Atp1b1 (Sodium/potassium-transporting ATPase subunit beta-1) in Rattus norvegicus

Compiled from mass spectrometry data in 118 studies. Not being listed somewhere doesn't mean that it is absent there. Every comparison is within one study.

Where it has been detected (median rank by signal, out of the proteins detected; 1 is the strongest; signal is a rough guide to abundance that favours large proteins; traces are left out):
  medial prefrontal cortex; #9 of 4500 (1 study)
  medial amygdala; #26 of 4500 (1 study)
  brain; #23 of 3200 (9 studies, middle half 19 to 70)
  trigeminal ganglion; #36 of 4800 (1 study)
  spinal cord; #40 of 5500 (4 studies, 15 to 74)
  submandibular gland; #39 of 4700 (1 study)
  glomerulus; #52 of 6200 (1 study)
  frontal cortex; #52 of 5800 (2 studies, 39 to 64)
  neocortex; #44 of 3300 (1 study)
  hippocampus; #50 of 4000 (11 studies, middle half 21 to 72)
  kidney; #51 of 4000 (6 studies, 39 to 250)
  cultured neuronal cells; #65 of 6300 (1 study)
  kidney tubules; #65 of 5900 (1 study)
  cerebellar white matter; #62 of 4900 (1 study)
  cerebellum molecular layer; #69 of 5100 (1 study)
  atrial cardiomyocytes; #71 of 4400 (1 study)
  nucleus accumbens; #96 of 5900 (2 studies, 88 to 100)
  cerebral cortex; #79 of 3900 (1 study)
  spinal dorsal horn; #53 of 1700 (1 study)
  lateral septum; #82 of 3800 (1 study)
  cortical neurons; #110 of 3300 (2 studies, 100 to 120)
  primitive heart tube; #190 of 7100 (1 study)
  left ventricle; #230 of 5400 (1 study)
  neurointermediate lobe of pituitary; #280 of 7400 (2 studies, 190 to 370)
  cardiomyocytes; #200 of 3500 (4 studies, 87 to 460)
  right atrium; #310 of 5700 (1 study)
  INS-1 832/13 cells; #230 of 3200 (1 study)
  right ventricle; #230 of 3200 (2 studies, 230 to 240)
  left atrium; #320 of 5600 (1 study)
  prostate; #270 of 3900 (1 study)
  INS-1 cells; #320 of 5000 (1 study)
  cochlea; #210 of 2000 (1 study)
  INS-1E cells; #380 of 6300 (2 studies, 290 to 480)
  retina; #130 of 690 (1 study)
  colon; #210 of 1800 (1 study)
  heart ventricle; #250 of 2100 (1 study)
  PC12 cells; #330 of 3700 (2 studies, 290 to 370)
  heart left ventricle; #340 of 3300 (4 studies, 270 to 460)
  muscle; #250 of 1400 (1 study)
  biotube graft; #280 of 1600 (1 study)
  heart; #330 of 2100 (14 studies, middle half 280 to 380)
  Sertoli cells; #580 of 4400 (1 study)
  cardiomyocyte-neuron co-culture; #550 of 2500 (1 study)
  ependymal cells; #390 of 1100 (1 study)
  skeletal muscle; #590 of 2600 (2 studies, 560 to 610)
  visual cortex; #530 of 1900 (1 study)
  R28 cells; #840 of 4200 (1 study)
  lung; #1100 of 7600 (2 studies, 640 to 1600)
  bone marrow mesenchymal stromal cells; #1100 of 7300 (1 study)
  cardiac fibroblasts; #840 of 2800 (1 study)
  plantaris muscle; #560 of 1100 (1 study)
  urine; #760 of 1900 (1 study)
  heart primordium; #1600 of 7200 (1 study)
  liver; #1200 of 3300 (12 studies, middle half 1000 to 1400)
  oligodendrocyte precursor cells; #1300 of 3400 (1 study)
  testis; #1300 of 3000 (4 studies, 720 to 1500)
  primary hepatocytes; #1100 of 2200 (1 study)
  RCS cells; #1500 of 3400 (1 study)
  blood; #950 of 1400 (1 study)
  spermatocytes; #2500 of 4300 (1 study)

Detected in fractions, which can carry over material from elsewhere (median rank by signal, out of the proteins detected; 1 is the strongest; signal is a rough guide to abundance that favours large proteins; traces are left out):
  cortical neurons, cell surface; #6 of 830 (1 study)
  hippocampus, synaptoneurosomes; #18 of 3800 (1 study)
  frontal cortex, synaptosomes; #32 of 6700 (1 study)
  striatum, membranes; #29 of 2400 (1 study)
  hippocampus, synaptosomes; #30 of 2100 (1 study)
  kidney, mitochondria; #28 of 810 (1 study)
  INS-1E cells, nucleus; #130 of 9300 (1 study)
  prefrontal cortex, synaptosomes; #67 of 1800 (1 study)
  brain, synaptic vesicles; #90 of 2300 (2 studies, 84 to 95)
  cultured neuronal cells, culture medium; #180 of 2900 (1 study)
  INS-1E cells, membranes; #330 of 9300 (1 study)
  cultured neurons, membranes; #180 of 2300 (1 study)
  PC12 cells, culture medium; #160 of 1600 (2 studies, 160 to 170)
  prefrontal cortex, non-synaptic mitochondria; #190 of 960 (1 study)
  L6 myoblasts, membranes; #500 of 6200 (1 study)
  cardiomyocytes, membranes and myofilaments; #250 of 1500 (1 study)
  right ventricle, mitochondria; #380 of 2500 (1 study)
  prefrontal cortex, synaptosol; #250 of 850 (1 study)

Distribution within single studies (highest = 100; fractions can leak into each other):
  left ventricle 100, right ventricle 77, left atrium 45, right atrium 42
  brain 100, kidney 58, heart 15, skeletal muscle 5, down to spleen 1
  kidney 100, skeletal muscle 10, testis 4, lung 3
  brain 100, kidney 47, liver 2, testis 2
  fractions of INS-1E cells: nucleus 100, whole 26, membranes 25, cytoplasm 1

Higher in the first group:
  angiotumoroid (tumor cells plus microvascular fragments) vs microvascular fragment spheroid — angiotumoroids of primary rat breast tumor cells co-cultured with adipose-derived microvascular fragments in low-attachment culture vs spheroids of rat adipose-derived microvascular fragments grown in low-attachment culture — 3.5× (n=4)
  7-day myotubes vs undifferentiated myoblasts — membrane-enriched fraction of rat L6 myoblast cell line differentiated into myotubes — 1.7× (n=3)

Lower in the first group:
  myocardial infarction vs sham operation, 15 days after operation — heart tissue of rats — 1.6× (n=3)
  Tbx18 transduction vs GFP transduction — neonatal rat ventricular myocytes in culture — 1.8× (n=5)
  3D spheroid culture vs 2D monolayer culture — primary cells from DMBA-induced mammary tumours of female Wistar rats, expanded in culture — 1.9× (n=5)

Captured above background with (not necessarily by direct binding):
  biotinylated (+H2O2) vs non-activated (-H2O2) Cavβ2b-APEX2 pull-down — streptavidin pull-downs from adult rat cardiomyocytes expressing Cavβ2b-V5-APEX2, treated with biotin-phenol — 5.8× (n=3)
  UV crosslinking vs no UV, after pacSph labelling — streptavidin pull-downs of pacSph-labelled sphingolipid-protein complexes from Sgpl1-knockout rat Ins1E cells — 3× (n=4, technical repeats)
  PDE3A1-mCherry pull-down vs mCherry alone — RFP-Trap pull-downs from neonatal rat ventricular myocytes — 3.5× (n=3)

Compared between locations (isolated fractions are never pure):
  synaptic vesicle fraction vs synaptosome fraction — Rattus norvegicus brain — 2.1× lower (n=3)
  brain vs liver — Rattus norvegicus — 50× higher (n=3)
  cardiac fibroblasts vs cardiomyocytes — Rattus norvegicus — 3.9× lower (n=3)
  cytoplasm vs total lysate — Rattus norvegicus INS-1E cells — 26× lower (n=3)
  nucleus vs total lysate — Rattus norvegicus INS-1E cells — 3.5× higher (n=3)
  kidney vs lung — Rattus norvegicus — 86× higher (n=8, technical repeats)
  kidney vs liver — Rattus norvegicus — 21× higher (n=3)
  left atrium vs left ventricle — heart tissue of rats — 2.1× lower (n=3)
  liver vs brain — Rattus norvegicus — 56× lower (n=8, technical repeats)
  lung vs kidney — Rattus norvegicus — 36× lower (n=4)
  skeletal muscle vs liver, both fresh frozen — Rattus norvegicus — 4.8× higher (n=4)
  right atrium vs right ventricle — heart tissue of rats — 1.7× lower (n=3)
  skeletal muscle vs heart — Rattus norvegicus — 2.4× lower (n=8, technical repeats)
  leg muscle vs kidney — Rattus norvegicus — 9.1× lower (n=4)
  testis vs kidney — Rattus norvegicus — 25× lower (n=4)